**Fragile X syndrome versus control: proteome of human stem cell-derived neurons**

Neurons were differentiated from human pluripotent stem cells that either lack FMRP, as in fragile X syndrome, or express it normally, and whole-cell proteomes were compared. In fragile X syndrome the FMR1 gene is silenced, and its product FMRP, an RNA-binding protein that represses translation of many neuronal mRNAs, is lost. The study links FMRP loss to defects in neurite growth, network activity and cell-cycle regulation in these cultures.

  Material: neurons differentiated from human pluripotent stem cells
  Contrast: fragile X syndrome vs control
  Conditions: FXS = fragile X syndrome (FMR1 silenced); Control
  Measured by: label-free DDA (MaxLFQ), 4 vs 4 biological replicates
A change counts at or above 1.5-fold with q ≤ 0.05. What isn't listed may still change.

Of 3918 proteins compared, 101 were higher and 137 lower in “FXS” than in “Control”.

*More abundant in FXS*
  S100B: 4.7-fold, 4/4 agree, q=0.002
  TFAP2B: 2.7-fold, 4/4 agree, q=8e-05
  SLC32A1: 2.7-fold, 4/4 agree, q=0.04
  S100A13: 2.5-fold, 4/4 agree, q=0.0001
  GNG12: 2.5-fold, 4/4 agree, q=0.0004
  H2BC19P/H2BC20P: 2.4-fold, 4/4 agree, q=0.02
  PDE1A: 2.3-fold, 2/2 agree, q=0.003
  PDE12: 2.3-fold, 4/4 agree, q=4e-05
  FGFBP3: 2.3-fold, 4/4 agree, q=0.0009
  GINS3: 2.2-fold, 4/4 agree, q=0.0003
  EPHA3: 2.1-fold, 4/4 agree, q=0.0002
  MCM7: 2.1-fold, 4/4 agree, q=2e-06
  FRAS1: 2.1-fold, 4/4 agree, q=0.006
  NTPCR: 2.1-fold, 4/4 agree, q=1e-05
  TOP2A: 2.1-fold, 4/4 agree, q=0.0003
  MCM2: 2.1-fold, 4/4 agree, q=2e-05
  MCM3: 2-fold, 4/4 agree, q=3e-05
  SYT2: 2-fold, 4/4 agree, q=0.001
  MCM4: 2-fold, 4/4 agree, q=8e-06
  PTN: 2-fold, 4/4 agree, q=0.01
  TYMS: 2-fold, 4/4 agree, q=0.0002
  MFGE8: 2-fold, 4/4 agree, q=0.0004
  OPTN: 1.9-fold, 4/4 agree, q=0.0008
  MCM5: 1.9-fold, 4/4 agree, q=1e-05
  PPP2R1B: 1.9-fold, 4/4 agree, q=0.001
  LIG1: 1.9-fold, 4/4 agree, q=0.0003
  MCM6: 1.9-fold, 4/4 agree, q=2e-05
  BCAT1: 1.9-fold, 4/4 agree, q=0.0009
  GCLC: 1.9-fold, 4/4 agree, q=0.002
  KCTD1/KCTD21/KCTD15: 1.9-fold, 4/4 agree, q=0.0008
  CTSC: 1.9-fold, 4/4 agree, q=0.0003
  TMSB15B/TMSB15A: 1.8-fold, 4/4 agree, q=0.02
  PBK: 1.8-fold, 4/4 agree, q=0.0004
  POLA2: 1.8-fold, 4/4 agree, q=0.004
  KIFC1: 1.8-fold, 4/4 agree, q=0.0007
  UHRF1: 1.8-fold, 4/4 agree, q=0.0002
  ERGIC3: 1.8-fold, 3/3 agree, q=0.002
  SNRPG/SNRPGP15: 1.7-fold, 4/4 agree, q=0.02
  NCAPD2: 1.7-fold, 4/4 agree, q=0.0001
  FAHD2A/FAHD2B: 1.7-fold, 4/4 agree, q=5e-05
  FUT8: 1.7-fold, 4/4 agree, q=0.001
  NES: 1.7-fold, 4/4 agree, q=5e-05
  GPC4: 1.7-fold, 4/4 agree, q=0.004
  PES1: 1.7-fold, 4/4 agree, q=0.0004
  WNT3: 1.7-fold, 4/4 agree, q=0.04
  AGRN: 1.7-fold, 4/4 agree, q=0.0005
  AK3: 1.7-fold, 4/4 agree, q=2e-05
  HLA-C: 1.7-fold, 2/2 agree, q=0.01
  POLD1: 1.7-fold, 4/4 agree, q=0.001
  NCAPH: 1.7-fold, 4/4 agree, q=0.0007
  NEDD8: 1.7-fold, 4/4 agree, q=0.003
  CCDC137: 1.6-fold, 2/2 agree, q=0.01
  GINS4: 1.6-fold, 4/4 agree, q=0.006
  SMC2: 1.6-fold, 4/4 agree, q=0.0003
  ANXA5: 1.6-fold, 4/4 agree, q=0.003
  NAT10: 1.6-fold, 4/4 agree, q=0.002
  DDX41: 1.6-fold, 4/4 agree, q=0.009
  PHGDH: 1.6-fold, 4/4 agree, q=0.0002
  MYH7B: 1.6-fold, 4/4 agree, q=0.03
  KYAT3: 1.6-fold, 4/4 agree, q=0.005
  HDDC2: 1.6-fold, 4/4 agree, q=0.03
  RRM1: 1.6-fold, 4/4 agree, q=0.0006
  THUMPD3: 1.6-fold, 4/4 agree, q=0.02
  TAMM41: 1.6-fold, 4/4 agree, q=0.004
  ZFY/ZFX: 1.6-fold, 4/4 agree, q=0.01
  SMC4: 1.6-fold, 4/4 agree, q=0.0006
  ASMTL: 1.6-fold, 4/4 agree, q=0.0005
  GLRX5: 1.6-fold, 4/4 agree, q=0.02
  KPNA2: 1.5-fold, 4/4 agree, q=0.02
  RBBP5: 1.5-fold, 4/4 agree, q=0.005
  ASRGL1: 1.5-fold, 4/4 agree, q=0.004
  PLOD1: 1.5-fold, 4/4 agree, q=0.007
  SMARCC1: 1.5-fold, 4/4 agree, q=0.0003
  DNAJC9: 1.5-fold, 4/4 agree, q=0.008
  PARVA: 1.5-fold, 4/4 agree, q=0.05
  NCAPG: 1.5-fold, 4/4 agree, q=0.02
  HTRA1: 1.5-fold, 4/4 agree, q=0.02
  ZEB2: 1.5-fold, 4/4 agree, q=0.02
  EGLN1: 1.5-fold, 4/4 agree, q=0.04
  MRTO4: 1.5-fold, 4/4 agree, q=0.005
  BAIAP2: 1.5-fold, 4/4 agree, q=0.0005
  PPIE: 1.5-fold, 4/4 agree, q=0.003

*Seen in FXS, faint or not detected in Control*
  HSPA2: 4/4 replicates
  H1-1: 4/4 replicates
  AURKB: 4/4 replicates
  GINS2: 4/4 replicates
  CD9: 4/4 replicates
  LAMP5: 4/4 replicates
  PAX2/PAX5: 4/4 replicates
  CRBN: 4/4 replicates
  ARL6IP4: 4/4 replicates
  RAPGEF2: 4/4 replicates
  NDEL1/NDE1: 4/4 replicates
  RRM2: 4/4 replicates
  PDE6D: 4/4 replicates
  POLD2: 4/4 replicates
  MLH1: 4/4 replicates
  TIMM8B: 4/4 replicates
  ORC4: 4/4 replicates
  CDIPT: 4/4 replicates
  SH3KBP1: 4/4 replicates

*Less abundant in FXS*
  FMR1: 4.8-fold, 2/2 agree, q=0.0003
  KIF3B: 3.4-fold, 4/4 agree, q=2e-06
  ASS1: 3.2-fold, 4/4 agree, q=4e-05
  ZNF185: 3.1-fold, 4/4 agree, q=0.0004
  NRXN2: 3-fold, 4/4 agree, q=0.0006
  GPRIN3: 3-fold, 4/4 agree, q=0.0001
  KIFAP3: 2.9-fold, 4/4 agree, q=0.001
  SCG2: 2.9-fold, 4/4 agree, q=0.0002
  SLC17A6: 2.9-fold, 4/4 agree, q=3e-05
  SLC22A23: 2.8-fold, 4/4 agree, q=2e-05
  TM9SF4: 2.8-fold, 4/4 agree, q=0.0002
  POFUT1: 2.8-fold, 4/4 agree, q=2e-06
  FBXO2: 2.7-fold, 4/4 agree, q=0.0001
  HM13: 2.7-fold, 4/4 agree, q=0.0001
  CACNA2D1: 2.6-fold, 4/4 agree, q=0.0007
  CNTNAP2: 2.5-fold, 4/4 agree, q=0.002
  PEG10: 2.5-fold, 4/4 agree, q=2e-06
  H1-0: 2.4-fold, 4/4 agree, q=0.0003
  RTN4R: 2.4-fold, 4/4 agree, q=2e-05
  LMNA: 2.4-fold, 4/4 agree, q=2e-06
  GYG1: 2.3-fold, 3/3 agree, q=0.0007
  ACSF2: 2.3-fold, 4/4 agree, q=2e-05
  SRR: 2.1-fold, 4/4 agree, q=4e-05
  REM2: 2-fold, 4/4 agree, q=2e-06
  CNTN1: 2-fold, 4/4 agree, q=2e-05
  CPLX2: 2-fold, 4/4 agree, q=2e-05
  ACSL1: 2-fold, 4/4 agree, q=0.001
  CORO2B: 2-fold, 4/4 agree, q=0.0003
  KIF3A: 2-fold, 4/4 agree, q=0.0001
  NRXN1: 2-fold, 3/3 agree, q=0.003
  SLC2A1: 2-fold, 4/4 agree, q=7e-06
  ANXA6: 2-fold, 4/4 agree, q=2e-06
  PRPH: 1.9-fold, 4/4 agree, q=0.02
  PCSK1N: 1.9-fold, 4/4 agree, q=0.0003
  NTM: 1.9-fold, 4/4 agree, q=0.0003
  ROR2: 1.9-fold, 4/4 agree, q=0.0007
  ATP6V1G2: 1.9-fold, 4/4 agree, q=0.02
  CALB1: 1.9-fold, 4/4 agree, q=0.0002
  ZNF22: 1.9-fold, 4/4 agree, q=0.0002
  STX1A: 1.9-fold, 4/4 agree, q=0.005
  NEGR1: 1.8-fold, 4/4 agree, q=0.004
  VGF: 1.8-fold, 4/4 agree, q=7e-05
  AKR1C2: 1.8-fold, 4/4 agree, q=0.0001
  GRIP1: 1.8-fold, 4/4 agree, q=0.002
  CTIF: 1.8-fold, 4/4 agree, q=0.005
  SNCG: 1.8-fold, 4/4 agree, q=0.0002
  LINGO1: 1.8-fold, 3/3 agree, q=0.002
  QDPR: 1.8-fold, 4/4 agree, q=0.0007
  MTHFR: 1.8-fold, 2/2 agree, q=0.006
  TUBB2A: 1.7-fold, 4/4 agree, q=0.001
  NCALD: 1.7-fold, 4/4 agree, q=0.0002
  NFASC: 1.7-fold, 4/4 agree, q=6e-05
  EEF1E1: 1.7-fold, 4/4 agree, q=0.02
  TP53I11: 1.7-fold, 4/4 agree, q=0.0005
  NAGLU: 1.7-fold, 2/2 agree, q=0.01
  SH3BGRL3: 1.7-fold, 4/4 agree, q=0.0002
  PSD3: 1.7-fold, 3/3 agree, q=0.01
  C1orf21: 1.7-fold, 4/4 agree, q=0.0009
  MSRA: 1.7-fold, 4/4 agree, q=0.005
  P2RX3: 1.7-fold, 4/4 agree, q=0.004
  FLNC: 1.7-fold, 4/4 agree, q=5e-05
  SNAP91: 1.7-fold, 4/4 agree, q=0.0005
  DMTN: 1.7-fold, 4/4 agree, q=0.005
  PPP3CB: 1.7-fold, 4/4 agree, q=0.0009
  RAB31: 1.7-fold, 4/4 agree, q=0.0005
  AKT1: 1.7-fold, 4/4 agree, q=0.0008
  BCKDHA: 1.7-fold, 4/4 agree, q=0.0004
  FECH: 1.6-fold, 4/4 agree, q=0.001
  PCDH17: 1.6-fold, 2/2 agree, q=0.03
  PRRT2: 1.6-fold, 4/4 agree, q=0.0004
  CCS: 1.6-fold, 4/4 agree, q=0.002
  NUDCD3: 1.6-fold, 4/4 agree, q=0.009
  GSN: 1.6-fold, 4/4 agree, q=0.0004
  MECR: 1.6-fold, 4/4 agree, q=0.006
  PDE4B: 1.6-fold, 4/4 agree, q=0.002
  HSPA4L: 1.6-fold, 4/4 agree, q=5e-05
  TBC1D10B: 1.6-fold, 4/4 agree, q=0.006
  REEP2: 1.6-fold, 4/4 agree, q=0.008
  ANXA2/ANXA2P2: 1.6-fold, 4/4 agree, q=0.0002
  MRPL37: 1.6-fold, 4/4 agree, q=0.002
  ALCAM: 1.6-fold, 4/4 agree, q=0.002
  PLEKHA5: 1.6-fold, 4/4 agree, q=0.002
  EVL: 1.6-fold, 4/4 agree, q=0.0006
  IDH3B: 1.6-fold, 4/4 agree, q=0.001
  EBF2: 1.6-fold, 3/3 agree, q=0.03
  MAPT: 1.6-fold, 4/4 agree, q=0.0001
  FYN: 1.6-fold, 4/4 agree, q=0.009
  SHROOM2: 1.6-fold, 4/4 agree, q=0.0005
  KALRN: 1.6-fold, 4/4 agree, q=0.0007
  SRCIN1: 1.6-fold, 4/4 agree, q=0.002
  MAB21L2: 1.6-fold, 4/4 agree, q=0.009
  DNAJC5: 1.5-fold, 4/4 agree, q=0.007
  AHNAK: 1.5-fold, 4/4 agree, q=6e-05
  SEPTIN6: 1.5-fold, 4/4 agree, q=0.001
  ACSL4: 1.5-fold, 3/3 agree, q=0.008
  NFU1: 1.5-fold, 4/4 agree, q=0.0009
  PCCA: 1.5-fold, 4/4 agree, q=0.0004
  PYCR1: 1.5-fold, 4/4 agree, q=0.0002
  CRYZ: 1.5-fold, 4/4 agree, q=0.0005
  GAP43: 1.5-fold, 4/4 agree, q=1e-05
  TBL2: 1.5-fold, 4/4 agree, q=0.002
  CDKN1C: 1.5-fold, 2/2 agree, q=0.03
  RAB3A: 1.5-fold, 4/4 agree, q=0.01
  TPBG: 1.5-fold, 4/4 agree, q=0.001
  GOLM1: 1.5-fold, 4/4 agree, q=0.003
  IGFBPL1: 1.5-fold, 4/4 agree, q=0.05
  LGALS3BP: 1.5-fold, 4/4 agree, q=0.0007
  MAP6: 1.5-fold, 4/4 agree, q=0.0001
  ANK3: 1.5-fold, 4/4 agree, q=0.0003
  GUK1: 1.5-fold, 4/4 agree, q=0.01
  SYN1: 1.5-fold, 4/4 agree, q=0.005
  NCAM1: 1.5-fold, 4/4 agree, q=5e-05
  SNCA: 1.5-fold, 4/4 agree, q=0.0005
  EPB41L3: 1.5-fold, 4/4 agree, q=0.0001
  VAMP2/VAMP3: 1.5-fold, 4/4 agree, q=0.009

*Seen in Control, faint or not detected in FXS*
  COX6C: 4/4 replicates
  HSPE1-MOB4: 4/4 replicates
  RPL35: 4/4 replicates
  COMT: 4/4 replicates
  TMEM126A: 4/4 replicates
  CD44: 4/4 replicates
  EBF1: 4/4 replicates
  STARD3NL: 4/4 replicates
  PIPSL: 4/4 replicates
  PLEKHA6: 4/4 replicates
  PARD6G/PARD6A/PARD6B: 4/4 replicates
  ACOT1/ACOT2: 4/4 replicates
  HSD11B2: 4/4 replicates
  LRRC8A: 4/4 replicates
  RUSF1: 4/4 replicates
  ABCB7: 4/4 replicates
  PSD2: 4/4 replicates
  NOP16: 4/4 replicates
  RRP7A: 4/4 replicates
  RGS12: 4/4 replicates
  C1orf52: 4/4 replicates
  PDZRN4/PDZRN3: 4/4 replicates

FMRP itself is among the most reduced proteins, as expected. DNA replication and mitosis proteins, including MCM2 to MCM7, TOP2A, TYMS and GINS3, are higher in the fragile X cultures, which suggests more dividing progenitor cells. Higher S100B and the vesicular GABA transporter alongside lower vesicular glutamate transporter 2 could mean a change in which cell types the differentiation yields, rather than a change within each neuron. The control replicates are cultures of a single stem cell line, not separate individuals.